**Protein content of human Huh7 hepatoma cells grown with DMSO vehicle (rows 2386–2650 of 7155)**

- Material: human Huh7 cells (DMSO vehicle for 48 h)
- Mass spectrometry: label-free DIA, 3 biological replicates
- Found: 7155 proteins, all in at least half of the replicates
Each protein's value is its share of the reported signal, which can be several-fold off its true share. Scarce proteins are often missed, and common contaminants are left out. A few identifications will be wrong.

NADH dehydrogenase [ubiquinone] 1 subunit C2 (NDUFC2): 70 ppm; Myosin-10 (MYH10): 70 ppm; Growth hormone-inducible transmembrane protein (GHITM): 70 ppm; Translational activator of cytochrome c oxidase 1 (TACO1): 70 ppm; Partner of Y14 and mago (PYM1): 70 ppm; Negative elongation factor C/D (NELFCD): 70 ppm; Protein LSM14 homolog A (LSM14A): 70 ppm; Spliceosome-associated protein CWC15 homolog (CWC15): 70 ppm; Syntaxin-binding protein 2 (STXBP2): 70 ppm; Signal recognition particle subunit SRP54 (SRP54): 70 ppm; Peptide deformylase, mitochondrial (PDF): 70 ppm; BAR/IMD domain-containing adapter protein 2-like 1 (BAIAP2L1): 70 ppm; Protein AHNAK2 (AHNAK2): 70 ppm; Unconventional myosin-Id (MYO1D): 69 ppm; Mannosyl-oligosaccharide 1,2-alpha-mannosidase IA (MAN1A1): 69 ppm; MMS19 nucleotide excision repair protein homolog (MMS19): 69 ppm; Ribonuclease H2 subunit A (RNASEH2A): 69 ppm; Mitochondrial genome maintenance exonuclease 1 (MGME1): 69 ppm; Nucleolar complex protein 4 homolog (NOC4L): 69 ppm; Trafficking protein particle complex subunit 3 (TRAPPC3): 69 ppm; Prostaglandin F2 receptor negative regulator (PTGFRN): 69 ppm; Chronophin (PDXP): 69 ppm.
Transcription factor SOX-9 (SOX9): 69 ppm; Dystroglycan 1 (DAG1): 69 ppm; Regulation of nuclear pre-mRNA domain-containing protein 1B (RPRD1B): 69 ppm; Protein phosphatase 1 regulatory subunit 14B (PPP1R14B): 69 ppm; Mortality factor 4-like protein 1 (MORF4L1): 69 ppm; Nucleus accumbens-associated protein 1 (NACC1): 69 ppm; Chitobiosyldiphosphodolichol beta-mannosyltransferase (ALG1): 69 ppm; Ubiquitin conjugation factor E4 A (UBE4A): 69 ppm; Major centromere autoantigen B (CENPB): 69 ppm; Carboxypeptidase D (CPD): 69 ppm; Pumilio homolog 3 (PUM3): 69 ppm; Condensin complex subunit 1 (NCAPD2): 69 ppm; Ribosomal protein S6 kinase alpha-3 (RPS6KA3): 69 ppm; Protein ELYS (AHCTF1): 69 ppm; HLA class I histocompatibility antigen, B alpha chain (HLA-B): 69 ppm; G1/S-specific cyclin-D1 (CCND1): 69 ppm; Molybdenum cofactor biosynthesis protein 1 (MOCS1): 69 ppm; Cullin-2 (CUL2): 69 ppm; Bridging integrator 3 (BIN3): 69 ppm; Forkhead box protein K1 (FOXK1): 69 ppm; Parafibromin (CDC73): 69 ppm; Laminin subunit beta-1 (LAMB1): 68 ppm.
Endoplasmic reticulum-Golgi intermediate compartment protein 1 (ERGIC1): 68 ppm; Polycomb complex protein BMI-1 (BMI1): 68 ppm; SWI/SNF-related matrix-associated actin-dependent regulator of chromatin subfamily E member 1 (SMARCE1): 68 ppm; Transmembrane 9 superfamily member 3 (TM9SF3): 68 ppm; Transmembrane protein 214 (TMEM214): 68 ppm; Methylmalonyl-CoA mutase, mitochondrial (MMUT): 68 ppm; Leucine-rich repeat-containing protein 41 (LRRC41): 68 ppm; Mitochondrial fission 1 protein (FIS1): 68 ppm; Cytochrome c oxidase assembly factor 3 homolog, mitochondrial (COA3): 68 ppm; Pleckstrin homology-like domain family A member 2 (PHLDA2): 68 ppm; Probable ATP-dependent RNA helicase DHX37 (DHX37): 68 ppm; Guanine nucleotide-exchange factor SEC12 (PREB): 68 ppm; Lanosterol 14-alpha demethylase (CYP51A1): 68 ppm; E3 ubiquitin-protein ligase BRE1A (RNF20): 68 ppm; Peroxisomal membrane protein 11B (PEX11B): 68 ppm; Uncharacterized protein C11orf98 (C11orf98): 68 ppm; Signal transducer and activator of transcription 3 (STAT3): 68 ppm; NADH-ubiquinone oxidoreductase chain 4 (MT-ND4): 68 ppm; BEN domain-containing protein 7 (BEND7): 68 ppm; NIF3-like protein 1 (NIF3L1): 68 ppm; Charged multivesicular body protein 6 (CHMP6): 68 ppm; Thiosulfate:glutathione sulfurtransferase (TSTD1): 68 ppm.
Ras-related protein Rab-8A (RAB8A): 68 ppm; Transmembrane protein 14C (TMEM14C): 68 ppm; Serine/threonine-protein phosphatase 2B catalytic subunit beta isoform (PPP3CB): 67 ppm; 3-oxoacyl-[acyl-carrier-protein] synthase, mitochondrial (OXSM): 67 ppm; COP9 signalosome complex subunit 7b (COPS7B): 67 ppm; Large ribosomal subunit protein mL44 (MRPL44): 67 ppm; Guanine nucleotide-binding protein-like 1 (GNL1): 67 ppm; Alpha-ketoglutarate-dependent dioxygenase FTO (FTO): 67 ppm; Phosphomannomutase 2 (PMM2): 67 ppm; Large ribosomal subunit protein uL2m (MRPL2): 67 ppm; Protein misato homolog 1 (MSTO1): 67 ppm; E3 ubiquitin-protein ligase RING2 (RNF2): 67 ppm; Ran-binding protein 3 (RANBP3): 67 ppm; Conserved oligomeric Golgi complex subunit 1 (COG1): 67 ppm; Nucleoredoxin (NXN): 67 ppm; Integrator complex subunit 3 (INTS3): 67 ppm; Protein NDRG3 (NDRG3): 67 ppm; Nucleolar protein 16 (NOP16): 67 ppm; General transcription factor 3C polypeptide 4 (GTF3C4): 67 ppm; Large ribosomal subunit protein mL55 (MRPL55): 67 ppm; Suppressor of SWI4 1 homolog (PPAN): 67 ppm; Lysosomal acid glucosylceramidase (GBA1): 67 ppm.
FAD synthase (FLAD1): 67 ppm; Mitochondrial intermediate peptidase (MIPEP): 67 ppm; E3 ubiquitin-protein ligase RNF114 (RNF114): 67 ppm; Mitotic interactor and substrate of PLK1 (MISP): 67 ppm; Paired amphipathic helix protein Sin3a (SIN3A): 67 ppm; AMP deaminase 2 (AMPD2): 67 ppm; Peptidyl-prolyl cis-trans isomerase FKBP10 (FKBP10): 67 ppm; Dipeptidyl peptidase 2 (DPP7): 67 ppm; U5 small nuclear ribonucleoprotein TSSC4 (TSSC4): 67 ppm; Kinesin light chain 3 (KLC3): 67 ppm; 5'-3' exonuclease PLD3 (PLD3): 67 ppm; Active regulator of SIRT1 (RPS19BP1): 67 ppm; THUMP domain-containing protein 1 (THUMPD1): 67 ppm; Epithelial splicing regulatory protein 1 (ESRP1): 66 ppm; Calcineurin subunit B type 1 (PPP3R1): 66 ppm; Mitochondrial intermembrane space import and assembly protein 40 (CHCHD4): 66 ppm; V-type proton ATPase 116 kDa subunit a 3 (TCIRG1): 66 ppm; Diablo IAP-binding mitochondrial protein (DIABLO): 66 ppm; Exosome complex component RRP45 (EXOSC9): 66 ppm; Protein phosphatase inhibitor 2 (PPP1R2): 66 ppm; Neuroguidin (NGDN): 66 ppm; DDB1- and CUL4-associated factor 13 (DCAF13): 66 ppm.
Cytochrome c oxidase subunit 7A2-like, mitochondrial (COX7A2L): 66 ppm; Vacuolar protein sorting-associated protein 4A (VPS4A): 66 ppm; Sialate O-acetylesterase (SIAE): 66 ppm; GTP-binding protein Di-Ras1 (DIRAS1): 66 ppm; Bifunctional arginine demethylase and lysyl-hydroxylase JMJD6 (JMJD6): 66 ppm; Protein FAM234A (FAM234A): 66 ppm; Succinate dehydrogenase cytochrome b560 subunit, mitochondrial (SDHC): 66 ppm; rRNA-processing protein UTP23 homolog (UTP23): 66 ppm; Protein PBDC1 (PBDC1): 66 ppm; Vacuolar protein sorting-associated protein 28 homolog (VPS28): 66 ppm; Insulin-like growth factor 1 receptor (IGF1R): 66 ppm; Polymerase delta-interacting protein 3 (POLDIP3): 66 ppm; Serine/threonine-protein phosphatase 1 regulatory subunit 10 (PPP1R10): 66 ppm; Cleavage and polyadenylation specificity factor subunit 2 (CPSF2): 66 ppm; Glutaredoxin-1 (GLRX): 66 ppm; Proteasome activator complex subunit 4 (PSME4): 66 ppm; E3 ubiquitin-protein ligase HUWE1 (HUWE1): 66 ppm; Triokinase/FMN cyclase (TKFC): 66 ppm; Translocation protein SEC62 (SEC62): 66 ppm; Small integral membrane protein 20 (SMIM20): 66 ppm; Polycomb protein EED (EED): 66 ppm; Phosphatidylinositol 4-kinase alpha (PI4KA): 66 ppm.
UPF0598 protein C8orf82 (C8orf82): 66 ppm; Rho GTPase-activating protein 29 (ARHGAP29): 65 ppm; Cysteine desulfurase (NFS1): 65 ppm; Cullin-4A (CUL4A): 65 ppm; Nicotinate phosphoribosyltransferase (NAPRT): 65 ppm; Activator of basal transcription 1 (ABT1): 65 ppm; Cytochrome b (MT-CYB): 65 ppm; Ferrochelatase, mitochondrial (FECH): 65 ppm; Gem-associated protein 4 (GEMIN4): 65 ppm; Protein YIF1B (YIF1B): 65 ppm; THO complex subunit 3 (THOC3): 65 ppm; Uridine-cytidine kinase 2 (UCK2): 65 ppm; Tripeptidyl-peptidase 2 (TPP2): 65 ppm; Zinc finger CCCH domain-containing protein 15 (ZC3H15): 65 ppm; WD repeat and HMG-box DNA-binding protein 1 (WDHD1): 65 ppm; Ras-related protein Rab-5B (RAB5B): 65 ppm; Golgi phosphoprotein 3-like (GOLPH3L): 65 ppm; Cytochrome b-245 light chain (CYBA): 65 ppm; SPATS2-like protein (SPATS2L): 65 ppm; Protein FMC1 homolog (FMC1): 65 ppm; DNA methyltransferase 1-associated protein 1 (DMAP1): 65 ppm; Coiled-coil domain-containing protein 134 (CCDC134): 65 ppm.
Pyridoxal kinase (PDXK): 65 ppm; Exportin-5 (XPO5): 65 ppm; Membrane-bound acylglycerophosphatidylinositol O-acyltransferase MBOAT7 (MBOAT7): 65 ppm; Gem-associated protein 2 (GEMIN2): 65 ppm; Zinc finger CCCH domain-containing protein 11A (ZC3H11A): 65 ppm; Thiol S-methyltransferase TMT1B (TMT1B): 65 ppm; Mediator of RNA polymerase II transcription subunit 12 (MED12): 64 ppm; Nuclear factor 1 C-type (NFIC): 64 ppm; Dual specificity mitogen-activated protein kinase kinase 1 (MAP2K1): 64 ppm; Branched-chain-amino-acid aminotransferase, mitochondrial (BCAT2): 64 ppm; Serine hydroxymethyltransferase, cytosolic (SHMT1): 64 ppm; Opioid growth factor receptor (OGFR): 64 ppm; Structural maintenance of chromosomes protein 2 (SMC2): 64 ppm; WD repeat-containing protein 48 (WDR48): 64 ppm; La-related protein 7 (LARP7): 64 ppm; Splicing factor Cactin (CACTIN): 64 ppm; RNA cytosine C(5)-methyltransferase NSUN2 (NSUN2): 64 ppm; Sterol-4-alpha-carboxylate 3-dehydrogenase, decarboxylating (NSDHL): 64 ppm; Microtubule-actin cross-linking factor 1, isoforms 1/2/3/4/5 (MACF1): 64 ppm; Long-chain fatty acid transport protein 4 (SLC27A4): 64 ppm; Disintegrin and metalloproteinase domain-containing protein 9 (ADAM9): 64 ppm; Cleavage stimulation factor subunit 1 (CSTF1): 64 ppm.
WW domain-binding protein 4 (WBP4): 64 ppm; Diphosphomevalonate decarboxylase (MVD): 64 ppm; Dihydroorotate dehydrogenase (quinone), mitochondrial (DHODH): 64 ppm; Sorting nexin-12 (SNX12): 64 ppm; Rho GTPase-activating protein 12 (ARHGAP12): 64 ppm; Cleavage and polyadenylation specificity factor subunit 7 (CPSF7): 64 ppm; Ribosomal protein S6 kinase alpha-1 (RPS6KA1): 64 ppm; rRNA methyltransferase 3, mitochondrial (MRM3): 64 ppm; Ragulator complex protein LAMTOR2 (LAMTOR2): 64 ppm; Abl interactor 2 (ABI2): 64 ppm; AP-2 complex subunit alpha-2 (AP2A2): 63 ppm; WASH complex subunit 3 (WASHC3): 63 ppm; Probable cytosolic iron-sulfur protein assembly protein CIAO1 (CIAO1): 63 ppm; Cdc42-interacting protein 4 (TRIP10): 63 ppm; 3'(2'),5'-bisphosphate nucleotidase 1 (BPNT1): 63 ppm; MICOS complex subunit MIC26 (APOO): 63 ppm; Transmembrane protein 70, mitochondrial (TMEM70): 63 ppm; Mini-chromosome maintenance complex-binding protein (MCMBP): 63 ppm; Endoplasmic reticulum junction formation protein lunapark (LNPK): 63 ppm; E3 ubiquitin-protein ligase TRIP12 (TRIP12): 63 ppm; Tissue alpha-L-fucosidase (FUCA1): 63 ppm; Tyrosine-protein kinase Lyn (LYN): 63 ppm.
Dynamin-like GTPase OPA1, mitochondrial (OPA1): 63 ppm; Tetratricopeptide repeat protein 17 (TTC17): 63 ppm; Small ribosomal subunit protein mS26 (MRPS26): 63 ppm; Periphilin-1 (PPHLN1): 63 ppm; COP9 signalosome complex subunit 2 (COPS2): 63 ppm; Bcl-2-like protein 1 (BCL2L1): 63 ppm; Large ribosomal subunit protein bL28m (MRPL28): 63 ppm; Dephospho-CoA kinase domain-containing protein (DCAKD): 63 ppm; Pseudouridylate synthase TRUB1 (TRUB1): 63 ppm; E3 ubiquitin-protein ligase RBX1 (RBX1): 63 ppm; Omega-amidase NIT2 (NIT2): 63 ppm; Epidermal growth factor receptor substrate 15-like 1 (EPS15L1): 63 ppm; Ephrin type-B receptor 4 (EPHB4): 63 ppm; Laminin subunit gamma-1 (LAMC1): 63 ppm; Zinc finger CCCH domain-containing protein 13 (ZC3H13): 63 ppm; Chromosome-associated kinesin KIF4A (KIF4A): 63 ppm; Cytoplasmic 60S subunit biogenesis factor ZNF622 (ZNF622): 63 ppm; Scaffold protein ILK (ILK): 63 ppm; Pre-mRNA 3'-end-processing factor FIP1 (FIP1L1): 62 ppm; ADP-ribosylation factor-binding protein GGA3 (GGA3): 62 ppm; WD repeat-containing protein 18 (WDR18): 62 ppm; MICOS complex subunit MIC25 (CHCHD6): 62 ppm.
SWI/SNF-related matrix-associated actin-dependent regulator of chromatin subfamily A member 1 (SMARCA1): 62 ppm; Arfaptin-2 (ARFIP2): 62 ppm; Collagen alpha-1(XII) chain (COL12A1): 62 ppm; Bifunctional 3'-phosphoadenosine 5'-phosphosulfate synthase 2 (PAPSS2): 62 ppm; Translation initiation factor eIF2B subunit gamma (EIF2B3): 62 ppm; Beta-catenin-like protein 1 (CTNNBL1): 62 ppm; Sulfide:quinone oxidoreductase, mitochondrial (SQOR): 62 ppm; Legumain (LGMN): 62 ppm; ATPase WRNIP1 (WRNIP1): 62 ppm; Rho-associated protein kinase 1 (ROCK1): 62 ppm; Testis-expressed protein 264 (TEX264): 62 ppm; Lanosterol synthase (LSS): 62 ppm; Protein AATF (AATF): 62 ppm; Endoplasmic reticulum metallopeptidase 1 (ERMP1): 62 ppm; GPI-anchor transamidase component GPAA1 (GPAA1): 62 ppm; Hypoxia-inducible factor 1-alpha inhibitor (HIF1AN): 62 ppm; Cleavage and polyadenylation specificity factor subunit 3 (CPSF3): 62 ppm; Occludin (OCLN): 62 ppm; Periodic tryptophan protein 1 homolog (PWP1): 62 ppm; Galectin-8 (LGALS8): 62 ppm; Cell surface glycoprotein MUC18 (MCAM): 62 ppm; CCAAT/enhancer-binding protein zeta (CEBPZ): 62 ppm.
Neurabin-2 (PPP1R9B): 62 ppm; Cyclin-dependent kinase 5 (CDK5): 62 ppm; Cyclin-G-associated kinase (GAK): 62 ppm; Small subunit processome component 20 homolog (UTP20): 62 ppm; Histidine--tRNA ligase, mitochondrial (HARS2): 62 ppm; Probable ATP-dependent RNA helicase DDX52 (DDX52): 62 ppm; Protein THEM6 (THEM6): 61 ppm; Peptidyl-prolyl cis-trans isomerase-like 3 (PPIL3): 61 ppm; Protein C-mannosyl-transferase DPY19L1 (DPY19L1): 61 ppm; Serine/threonine-protein phosphatase 2A 55 kDa regulatory subunit B alpha isoform (PPP2R2A): 61 ppm; Inner nuclear membrane protein Man1 (LEMD3): 61 ppm; Golgin subfamily A member 2 (GOLGA2): 61 ppm; Lipoma-preferred partner (LPP): 61 ppm; Transducin-like enhancer protein 3 (TLE3): 61 ppm; U4/U6 small nuclear ribonucleoprotein Prp3 (PRPF3): 61 ppm; Nucleolar protein 10 (NOL10): 61 ppm; Electrogenic aspartate/glutamate antiporter SLC25A12, mitochondrial (SLC25A12): 61 ppm; L-2-hydroxyglutarate dehydrogenase, mitochondrial (L2HGDH): 61 ppm; Beta-galactosidase (GLB1): 61 ppm; Uncharacterized protein KIAA2013 (KIAA2013): 61 ppm; Putative protein-lysine deacylase ABHD14B (ABHD14B): 61 ppm; Negative elongation factor B (NELFB): 61 ppm.
Glucosamine-6-phosphate deaminase 1 (GNPDA1): 61 ppm.